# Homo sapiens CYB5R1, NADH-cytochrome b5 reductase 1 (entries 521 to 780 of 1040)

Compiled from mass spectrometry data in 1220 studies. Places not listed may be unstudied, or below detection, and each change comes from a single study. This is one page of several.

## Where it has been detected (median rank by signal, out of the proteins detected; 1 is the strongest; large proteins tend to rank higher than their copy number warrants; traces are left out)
• intestinal epithelial cell monolayers  #2200 of 5500 (1 study)
• SK-MEL-2 cells  #2400 of 6600 (1 study)
• SNU-387 cells  #2400 of 6300 (2 studies, 1800 to 3000)
• amniotic fluid cells  #1600 of 2700 (1 study)
• lentoid bodies  #2900 of 8700 (1 study)
• lymph node  #1400 of 2000 (1 study)
• trophectoderm stem cells  #1700 of 3000 (1 study)
• pluripotent stem cell-derived neurons  #2000 of 4100 (1 study)
• SCC61 cells  #1800 of 3300 (1 study)
• A1847 cells  #2000 of 4400 (1 study)
• luminal progenitor cells  #2400 of 5800 (1 study)
• OCI-AML2 cells  #2200 of 5200 (2 studies, 2000 to 2500)
• HEK293 Flp-In cells  #2800 of 8400 (1 study)
• pancreatic ductal adenocarcinoma xenograft (Homo sapiens with Mus musculus)  #1600 of 2800 (1 study)
• KGN cells  #2000 of 4100 (3 studies, 1600 to 2200)
• kidney organoids  #1900 of 3800 (2 studies, 1500 to 2400)
• urine  #1500 of 2300 (1 study)
• AC16 cells (Homo sapiens with Severe acute respiratory syndrome coronavirus 2)  #2100 of 4400 (1 study)
• brain microvascular endothelial cells  #2200 of 4900 (5 studies, 1900 to 2400)
• iPSC-derived cortical neurons  #2300 of 5500 (2 studies, 1400 to 3200)
• BJ-5ta cells  #2500 of 6400 (1 study)
• Jurkat cells  #2600 of 7000 (10 studies, middle half 2500 to 3700)
• BeWo b30 cells  #2000 of 4000 (1 study)
• intestinal organoid monolayers (Homo sapiens with microbial community)  #2500 of 6300 (1 study)
• DU145 cells  #2500 of 6200 (2 studies, 2100 to 2900)
• THP-1 cells (Homo sapiens with Semliki Forest virus)  #2200 of 4900 (1 study)
• 293T cells  #2300 of 5400 (2 studies, 1900 to 2800)
• A549 cells (Homo sapiens with Human adenovirus C serotype 5)  #2400 of 5600 (1 study)
• DLD-1 cells  #3000 of 8900 (3 studies, 2500 to 3800)
• SNU-C5 cells (Homo sapiens with Escherichia coli)  #3100 of 9100 (1 study)
• CD34+ bone marrow cells  #2100 of 4100 (1 study)
• EA.hy926 cells  #2900 of 7900 (2 studies, 2400 to 3300)
• VL-17A cells  #2500 of 6100 (1 study)
• PC-3 and PC-3M cells  #1700 of 2600 (1 study)
• colon submucosa/wall  #1800 of 3000 (1 study)
• CD4+ CAR-T cells  #2300 of 5100 (1 study)
• HaCaT cells (Homo sapiens with Human alphaherpesvirus 1)  #2500 of 5800 (1 study)
• NCI-H292 cells  #2500 of 6000 (1 study)
• QH cells  #1900 of 3500 (1 study)
• K029A cells  #2700 of 6600 (1 study)
• HFF-1 cells (Homo sapiens with Monkeypox virus)  #1800 of 3000 (1 study)
• T-ALL cells  #2800 of 7500 (1 study)
• lung microvascular endothelial cells  #2200 of 4600 (1 study)
• QBI-293 cells  #2700 of 7000 (1 study)
• occipital cortex  #2000 of 3800 (1 study)
• OCI-Ly1 cells  #2900 of 7900 (1 study)
• transplanted colon organoids  #2300 of 4700 (1 study)
• SW620 cells  #2700 of 6800 (3 studies, 1400 to 3100)
• U2OS cells  #2700 of 6600 (13 studies, middle half 2000 to 3000)
• THP-1 cells (Homo sapiens with Mycobacterium marinum)  #1800 of 3100 (1 study)
• SUM159PT cells  #2500 of 5600 (5 studies, 1700 to 4400)
• HSC-6 cells  #1900 of 3200 (1 study)
• pancreatic cancer cells  #2700 of 6300 (3 studies, 1200 to 3700)
• 293T cells (Homo sapiens with Severe acute respiratory syndrome coronavirus 2)  #2900 of 7600 (1 study)
• CD8+ T cells  #1600 of 2400 (2 studies, 1500 to 1800)
• MOLM-13 cells  #2900 of 7600 (2 studies, 2700 to 3200)
• SKM-1 cells  #2600 of 6000 (1 study)
• Caco-2 cells (Homo sapiens with Severe acute respiratory syndrome coronavirus 2)  #2400 of 5200 (3 studies, 1800 to 3400)
• OE19 cells  #1900 of 3200 (1 study)
• MD55A3 cells  #3000 of 7700 (1 study)
• CD8+ T cell clones  #1800 of 2800 (1 study)
• 92-1 cells  #1800 of 2900 (1 study)
• RCC4 cells  #2700 of 6300 (1 study)
• SNU-423 cells  #2800 of 6600 (1 study)
• DAOY cells  #2600 of 5900 (2 studies, 2500 to 2800)
• HPDE cells  #1700 of 2500 (1 study)
• neuroepithelial stem cells  #1900 of 3200 (1 study)
• Ewing sarcoma cells  #2900 of 7300 (1 study)
• low-density neutrophils  #1900 of 3100 (1 study)
• OCI-AML3 cells  #2300 of 4300 (3 studies, 1300 to 2400)
• HCT-15 cells  #2500 of 5400 (1 study)
• SNU-C5 cells  #3100 of 8000 (1 study)
• BLM cells  #3000 of 7700 (1 study)
• A375R cells  #2600 of 5600 (1 study)
• A549-ACE2 cells  #2600 of 5700 (3 studies, 2500 to 2800)
• Ramos cells  #2800 of 6600 (3 studies, 670 to 3600)
• A549-ACE2 cells (Homo sapiens with Severe acute respiratory syndrome coronavirus 2)  #2600 of 5700 (3 studies, 2500 to 3000)
• MIA PaCa-2 cells  #2700 of 6100 (8 studies, middle half 2300 to 3200)
• A549 cells (Homo sapiens with Influenza B virus)  #2500 of 5300 (1 study)
• HepAD38 cells  #2300 of 4400 (1 study)
• olfactory neuroepithelial cells  #1900 of 2900 (1 study)
• ileum  #2100 of 3500 (1 study)
• colon organoids  #3000 of 7500 (1 study)
• IGROV1 cells  #2500 of 5200 (1 study)
• SW480 cells  #2900 of 6900 (7 studies, 1800 to 5000)
• NB4 cells  #2200 of 3800 (1 study)
• HMy2.C1R cells  #3100 of 7700 (1 study)
• NCI-H1568 cells  #3000 of 7200 (1 study)
• SK-N-SH cells  #2000 of 3300 (1 study)
• diffuse intrinsic pontine glioma cells  #1800 of 2600 (1 study)
• SIG-M5 cells  #2700 of 5800 (1 study)
• SK-N-BE(2) cells  #2900 of 6600 (2 studies, 2100 to 3700)
• ME-1 cells  #2700 of 5800 (1 study)
• HMC3 cells  #3200 of 8100 (2 studies, 2400 to 4000)
• CaOV3 cells  #2500 of 5000 (1 study)
• SiHa cells (Homo sapiens with Human papillomavirus type 16)  #2200 of 3900 (1 study)
• SW1990 cells  #3000 of 7000 (1 study)
• Ewing sarcoma xenograft tumors (Homo sapiens with Mus musculus)  #2700 of 5600 (1 study)
• imBMEP-A cells  #2100 of 3500 (1 study)
• dermal microvascular endothelial cells  #3000 of 6700 (2 studies, 2200 to 3700)
• OVSAHO cells  #2600 of 5000 (1 study)
• dorsolateral prefrontal cortex  #1900 of 2800 (1 study)
• MelJuSo cells  #2600 of 5000 (2 studies, 2200 to 2900)
• choroid plexus organoids  #2900 of 6300 (1 study)
• neural stem cells  #3400 of 8400 (2 studies, 2700 to 4000)
• LP-1 cells  #3300 of 8100 (1 study)
• OMM2.5 cells  #2100 of 3400 (1 study)
• dental pulp stem cells  #2400 of 4400 (1 study)
• ERα-CALUX cells  #2500 of 4700 (1 study)
• A673 cells  #2800 of 5900 (2 studies, 2500 to 3200)
• GP2d cells  #2900 of 6200 (1 study)
• HT-1080 cells  #2600 of 5000 (5 studies, 1700 to 2800)
• HFFF-TERT fibroblasts (Homo sapiens with Human betaherpesvirus 5)  #3100 of 7000 (2 studies, 1700 to 4500)
• chronic lymphocytic leukemia cells  #2400 of 4000 (2 studies, 2000 to 2700)
• MCF7-TR cells  #2100 of 3100 (1 study)
• Mono-Mac-6 cells  #2900 of 6000 (1 study)
• jejunal enteroids  #3100 of 6700 (1 study)
• mesangial cells  #3100 of 6800 (1 study)
• NIH:OVCAR-3 cells  #2600 of 4900 (1 study)
• iPSC-derived neuronal cells  #3300 of 7600 (1 study)
• C-28/I2 cells  #2300 of 3800 (1 study)
• SK-N-SH cells (Homo sapiens with West Nile virus)  #2100 of 3200 (1 study)
• bone marrow mesenchymal progenitor cells  #2200 of 3500 (1 study)
• CHME3 cells  #2300 of 3800 (1 study)
• MM6 cells  #2900 of 5900 (1 study)
• A549-ACE2 cells (Homo sapiens with Severe acute respiratory syndrome-related coronavirus)  #2900 of 5700 (1 study)
• fibroblasts (Homo sapiens with Murine respirovirus)  #3300 of 7300 (1 study)
• HCT116 cells  #3100 of 6700 (17 studies, middle half 2800 to 3700)
• A549-hACE2 cells  #3100 of 6700 (1 study)
• LS180 cells  #4000 of 11000 (1 study)
• induced pluripotent stem cells  #3400 of 7900 (12 studies, middle half 3000 to 4100)
• HUVEC-CS cells  #3000 of 5900 (1 study)
• THP-1 cells  #2900 of 5500 (12 studies, middle half 1800 to 3300)
• EOL-1 cells  #3000 of 5900 (1 study)
• Burkitt lymphoma tumor  #2700 of 4900 (1 study)
• A549-hACE2 cells (Homo sapiens with Severe acute respiratory syndrome coronavirus 2)  #3200 of 6700 (1 study)
• 1BR3-hTERT cells  #3400 of 7400 (1 study)
• EBC-1 cells  #3300 of 7100 (1 study)
• Expi293F cells  #2300 of 3400 (1 study)
• endothelial cells  #2600 of 4300 (1 study)
• OE33 cells  #3000 of 5500 (1 study)
• UT-7 cells  #3100 of 5900 (1 study)
• SeAx cells  #2400 of 3500 (1 study)
• OCI-AML5 cells  #3100 of 5900 (1 study)
• NALM-6 cells  #3700 of 8100 (1 study)
• aortic smooth muscle cells  #3000 of 5300 (1 study)
• PSN1 cells  #3900 of 8900 (1 study)
• tumor pericytes  #3100 of 5600 (1 study)
• Kasumi-1 cells  #3200 of 5900 (1 study)
• HPAC cells  #3300 of 6100 (1 study)
• KM12 cells  #3100 of 5500 (2 studies, 2300 to 3900)
• colon cancer cells  #3300 of 6100 (1 study)
• endometrium  #2700 of 4000 (1 study)
• foreskin fibroblasts  #3100 of 5100 (2 studies, 1400 to 4800)
• LS174T cells  #3400 of 6000 (1 study)
• LM3 cells  #3200 of 5300 (1 study)
• HCCLM3 cells  #3400 of 5800 (1 study)
• HK-2 cells (Homo sapiens with Severe acute respiratory syndrome coronavirus 2)  #2900 of 4300 (1 study)
• HL-60 cells  #3000 of 4600 (2 studies, 2300 to 3700)
• ML-2 cells  #3400 of 5800 (1 study)
• A549 cells (Homo sapiens with Simian adenovirus Y25 with Severe acute respiratory syndrome coronavirus 2)  #3600 of 6400 (1 study)
• 143B cells  #3000 of 4500 (1 study)
• hESC-derived organoids  #3800 of 7200 (1 study)
• LM2 cells  #3900 of 7400 (1 study)
• SEM cells  #4100 of 8100 (1 study)
• SK-OV-3 cells  #3200 of 4900 (2 studies, 3000 to 3400)
• HEL92.1.7 cells  #3500 of 5800 (1 study)
• embryonic stem cells  #4100 of 8100 (4 studies, 3500 to 4900)
• sperm  #3300 of 5000 (3 studies, 2800 to 4000)
• JeKo-1 cells  #3500 of 5500 (1 study)
• KG-1 cells  #3600 of 6000 (1 study)
• metastatic pancreatic ductal adenocarcinoma tumor  #3900 of 7000 (1 study)
• SW1463 cells  #4400 of 8600 (1 study)
• BT40 cells  #3200 of 4600 (1 study)
• cancer cell lines  #4000 of 6900 (2 studies, 3400 to 4600)
• neural progenitor cells  #4100 of 7300 (3 studies, 1800 to 4700)
• trophectoderm-like cells  #4500 of 8600 (1 study)
• ES-2 cells  #3300 of 4800 (1 study)
• RS4;11 cells  #3700 of 5800 (1 study)
• SK-N-BE(2) cells (Homo sapiens with Human alphaherpesvirus 3)  #3600 of 5600 (1 study)
• EGI-1 cells  #3700 of 5800 (1 study)
• fibroblasts (Homo sapiens with human cytomegalovirus)  #4000 of 6600 (1 study)
• SD-1 cells  #3800 of 5700 (1 study)
• HAP1 cells  #4200 of 7100 (9 studies, middle half 3100 to 4700)
• PLB-985 cells  #3900 of 5900 (1 study)
• LS1034 cells  #4500 of 7900 (1 study)
• PL-21 cells  #3900 of 5700 (1 study)
• renal proximal tubular epithelial cells  #4500 of 7500 (1 study)
• SKOV3-IP1 cells  #4200 of 6300 (1 study)
• renal proximal tubular epithelial cells (Homo sapiens with BK polyomavirus)  #4700 of 7500 (1 study)
• ovarian clear cell carcinoma cells  #4300 of 6100 (1 study)
• Flp-In 293 cells  #4900 of 7700 (1 study)
• U937 cells  #4900 of 7300 (1 study)

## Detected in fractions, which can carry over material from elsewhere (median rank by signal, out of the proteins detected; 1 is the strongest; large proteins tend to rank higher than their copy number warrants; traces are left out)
• skeletal muscle, mitochondria-enriched fraction  #75 of 1100 (1 study)
• kidney tubulointerstitium, cellular fraction  #160 of 2000 (1 study)
• glomerulus, cellular fraction  #170 of 2300 (1 study)
• retinal pigment epithelium, mitochondria-enriched fraction  #250 of 4100 (1 study)
• substantia nigra, synaptosomes  #140 of 1100 (1 study)
• MCF7 cells, membrane and organelle fraction  #190 of 1800 (1 study)
• SHEP21N cells, membranes  #270 of 3200 (1 study)
• SK-BR-3 cells, membranes  #250 of 2500 (1 study)
• retina, RIPA buffer extract  #360 of 4600 (1 study)
• placenta, extracellular matrix  #180 of 1100 (1 study)
• skin, amyloid fibril extract  #260 of 1900 (1 study)
• adipocytes, mitochondria  #280 of 2000 (1 study)
• NCI-H358 tumoroids, extracellular matrix extract  #350 of 2500 (1 study)
• K562 cells, mitochondria  #400 of 3100 (1 study)
• HEK293T cells, mitochondria  #380 of 2800 (3 studies, 340 to 540)
• SK-N-AS cells, plasma membrane  #500 of 4400 (1 study)
• 16HBE14o- cells, microvesicles  #480 of 3800 (1 study)
• P493-6 cells, membranes  #410 of 2700 (1 study)
• engineered vascular tissue, ECM-enriched extract (guanidine)  #700 of 7800 (1 study)
• spinal cord, synaptoneurosomes  #630 of 5500 (1 study)
• lung adenocarcinoma cell lines, membranes  #400 of 2200 (1 study)
• blood plasma, extracellular vesicles  #450 of 2700 (2 studies, 340 to 560)
• cerebral cortex, microvessels  #680 of 6100 (1 study)
• liver, microsomes  #540 of 3800 (1 study)
• N/TERT keratinocytes, cell surface  #470 of 2800 (1 study)
• fibroblasts, mitochondria  #440 of 2300 (1 study)
• HCT116 cells, mitochondria  #480 of 2700 (1 study)
• HT-1197 cells, amyloid fraction  #360 of 1500 (1 study)
• engineered vascular tissue, soluble extract  #870 of 8100 (1 study)
• kidney tubulointerstitium, extracellular matrix-enriched fraction  #380 of 1500 (1 study)
• fibroblasts, mitochondria-enriched membranes  #540 of 3100 (1 study)
• SK-N-BE(2)-C cells, plasma membrane  #700 of 4900 (1 study)
• HEK293T cells, REEP5-positive ER membrane vesicles  #620 of 3700 (1 study)
• liver, low-speed pellet  #670 of 3600 (1 study)
• HEK293 cells, mitochondria  #670 of 3400 (5 studies, 470 to 1300)
• IMR-5 cells, plasma membrane  #790 of 4500 (1 study)
• fibroblasts, organelles  #1000 of 6700 (1 study)
• IMR-90 cells, insoluble fraction  #1100 of 7300 (1 study)
• trophectoderm stem cells, nanovesicles  #590 of 2100 (1 study)
• myoblasts, membranes  #720 of 3000 (1 study)
• K562 cells, mitochondria insoluble fraction  #680 of 2700 (1 study)
• glioblastoma cells, mitochondria-associated membranes  #1100 of 7500 (1 study)
• SH-SY5Y cells, mitochondria  #740 of 3000 (1 study)
• MOLM-13 cells, mitochondria  #620 of 2100 (1 study)
• fibroblasts, organelles (Homo sapiens with Murine respirovirus)  #1100 of 6700 (1 study)
• U2OS cells, mitochondrial membranes  #840 of 3600 (1 study)
• angular gyrus, Sarkosyl-soluble fraction  #890 of 4000 (1 study)
• MRC-5 cells, membranes  #760 of 2800 (1 study)
• iPSC-derived cortical neurons, insoluble fraction  #830 of 3200 (1 study)
• cerebral cortex, synaptoneurosomes  #1100 of 5400 (1 study)
• retina, lysis buffer extract  #1000 of 4400 (1 study)
• Kelly cells, plasma membrane  #880 of 3400 (1 study)
• angular gyrus, sarkosyl-insoluble fraction  #1400 of 7500 (1 study)
• SH-SY5Y cells, plasma membrane  #1100 of 4600 (1 study)
• bronchial epithelial cells, mucus  #1000 of 4000 (1 study)
• white matter, extracellular vesicles  #980 of 3500 (1 study)
• rhabdomyosarcoma cells, membranes  #1100 of 4500 (1 study)
• U2OS cells, mitochondria-enriched membranes  #1100 of 3900 (1 study)
• kidney organoids, extracellular matrix  #1000 of 3500 (1 study)
• metastatic melanoma tissue, extracellular vesicles  #1400 of 6000 (1 study)
• 16HBE14o- cells, microvesicles (Homo sapiens with Mycobacteroides abscessus)  #1200 of 4500 (1 study)
• neuroblastoma xenograft, plasma membrane  #1200 of 4400 (1 study)
• fibroblasts, nucleus  #1500 of 6600 (1 study)
• hippocampus, lysis buffer extract  #1200 of 4300 (1 study)
• fibroblasts, nucleus (Homo sapiens with Murine respirovirus)  #1600 of 6600 (1 study)
• IMR-90 cells, soluble fraction  #1600 of 7100 (1 study)
• A549 cells, early endosomes (Homo sapiens with Influenza A virus)  #1800 of 7400 (1 study)